**AP-2 complex subunit sigma (APS2) in Saccharomyces cerevisiae**

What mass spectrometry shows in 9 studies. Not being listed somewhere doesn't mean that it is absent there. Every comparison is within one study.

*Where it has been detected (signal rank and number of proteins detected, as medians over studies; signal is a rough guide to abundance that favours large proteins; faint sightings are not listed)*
- cultured cells [#2300 of 4300 (8 studies, middle half 2200 to 2400)]

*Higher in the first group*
- Saccharomyces cerevisiae cells grown in synthetic complete glucose medium; ups1Δ vs wild type: 1.7× (n=4)

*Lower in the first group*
- Saccharomyces cerevisiae chemostat cultures at dilution rate 0.2 per hour; nitrogen limitation (C/N 30) vs carbon limitation: 1.4× (n=2)
- Saccharomyces cerevisiae chemostat cultures at dilution rate 0.2 per hour; nitrogen limitation (C/N 50) vs carbon limitation: 1.7× (n=2)
- clarified lysate of Saccharomyces cerevisiae BY4742 cells from log-phase culture; desiccated and rehydrated soluble fraction vs total lysate: 2× (n=3)